Title: Non-histone chromosomal protein HMG-like (hmgn1b) in Danio rerio [A0A0R4IBX9]

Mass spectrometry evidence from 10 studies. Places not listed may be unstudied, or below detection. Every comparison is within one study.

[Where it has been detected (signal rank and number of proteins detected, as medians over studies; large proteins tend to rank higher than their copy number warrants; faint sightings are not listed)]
* embryo — no. 210 of 4100 (2 studies, 170 to 250)
* eye — no. 270 of 2700 (1 study)
* endothelial cells — no. 240 of 2000 (1 study)
* larva — no. 380 of 3700 (2 studies, 300 to 460)
* sperm — no. 880 of 4700 (1 study)
* larval trunk — no. 1300 of 5700 (1 study)
* PAC2 cells — no. 1600 of 6400 (1 study)
* liver — no. 3400 of 5200 (1 study)

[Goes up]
* zebrafish PAC2 embryonic cell line cultured cells | day 28 (late stationary phase) vs day 4 (early exponential phase) | 5.9× (n=3)